COT1, Vacuolar zinc transporter COT1, Saccharomyces cerevisiae

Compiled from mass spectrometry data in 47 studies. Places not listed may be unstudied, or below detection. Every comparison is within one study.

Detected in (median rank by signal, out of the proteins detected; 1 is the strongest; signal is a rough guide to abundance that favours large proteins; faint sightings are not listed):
• cultured cells	no. 1600 of 3700 (35 studies, middle half 1400 to 1900)
• colonies	no. 1700 of 2500 (1 study)

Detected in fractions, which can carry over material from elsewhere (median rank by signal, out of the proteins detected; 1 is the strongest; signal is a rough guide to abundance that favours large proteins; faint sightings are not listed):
• cultured cells, vacuolar membrane	no. 100 of 2600 (1 study)
• cultured cells, insoluble fraction	no. 99 of 620 (1 study)
• cultured cells, 6,000 g pellet	no. 320 of 4000 (1 study)
• cultured cells, vacuoles	no. 340 of 2000 (1 study)
• cultured cells, 12,000 g pellet	no. 550 of 3600 (1 study)
• cultured cells, 3,000 g pellet	no. 720 of 3900 (1 study)
• cultured cells, carbonate-washed membranes	no. 710 of 2900 (1 study)
• cultured cells, 1,000 g pellet	no. 840 of 3900 (1 study)
• cultured cells, mitochondria	no. 910 of 3500 (2 studies, 630 to 1200)

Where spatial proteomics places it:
• vacuole	yeast cells

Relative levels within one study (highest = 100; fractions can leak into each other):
• fractions of cultured cells: carbonate-washed membranes 100, ER membranes, Rtn1 immunoisolation 59, crude membranes 43, whole 12
• fractions of cultured cells: 6,000 g pellet 100, 3,000 g pellet 47, 12,000 g pellet 46, 1,000 g pellet 34, down to 24,000 g pellet 12

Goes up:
• ups1Δ vs wild type, in Saccharomyces cerevisiae cells grown in synthetic complete glucose medium: 2.9× (n=4)
• ethanol vs glucose as carbon source, wild type, in Saccharomyces cerevisiae cells: 2.4× (n=4)

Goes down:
• 37 °C for 60 min vs 25 °C, Hsf1-depleted Msn2/4-deleted cells, in Saccharomyces cerevisiae cells: 1.6× (n=3)
• 2 h recovery vs YPE growth, wild type, in Saccharomyces cerevisiae cells: 1.6× (n=3)

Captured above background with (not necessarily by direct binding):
• HA-PUB1 WT pull-down vs background control pull-down, in anti-HA pull-downs from Saccharomyces cerevisiae cell lysates: 3.9× (n=5)
• Atg1-3GFP pull-down vs GFP alone, in anti-GFP pull-downs from phosphate-starved (8 h) Saccharomyces cerevisiae cells: quantified only in Atg1-GFP (n=4)
• GFP-Mrp17 pull-down vs GFP alone, in anti-GFP pull-downs from Saccharomyces cerevisiae cells expressing GFP, induced with galactose for 5 h: quantified only in GFP-Mrp17 (n=4)
• V5-Pdr3 pull-down vs untagged control, both under import stress, in anti-V5 pull-downs of V5-Pdr3 from W303 yeast cells vs anti-V5 pull-downs from W303 yeast cells (no V5 tag control): 3.9× (n=2)

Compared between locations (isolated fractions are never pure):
• Elo3-isolated ER membranes vs whole cell lysate, in Saccharomyces cerevisiae cells expressing Elo3 bait grown in SCD complete medium: 15× higher (n=3)
• Rtn1-isolated ER membranes vs whole cell lysate, in Saccharomyces cerevisiae cells expressing Rtn1 bait grown in SCD complete medium: 13× higher (n=3)

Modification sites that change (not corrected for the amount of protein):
• S211 phosphorylation (P32798): nitrogen starvation vs exponential growth, wild type, in Saccharomyces cerevisiae wild-type cells grown in synthetic dextrose complete medium: 2.3× higher (n=6)
• S396 phosphorylation (P32798): 8 days of starvation vs exponential growth, both untreated, in Saccharomyces cerevisiae cells grown in SD medium: quantified only in day 8 untreated (n=3)
• S407 phosphorylation (P32798): nitrogen starvation vs exponential growth, wild type, in Saccharomyces cerevisiae wild-type cells grown in synthetic dextrose complete medium: 1.7× higher (n=6)
• T206 phosphorylation (P32798): rapamycin for 1 h vs untreated, in npr1 deletion cells, in Saccharomyces cerevisiae cells grown in synthetic dextrose complete medium: 3.9× higher (n=3)
• T206 phosphorylation (P32798): nitrogen starvation vs exponential growth, wild type, in Saccharomyces cerevisiae wild-type cells grown in synthetic dextrose complete medium: 7.5× higher (n=6)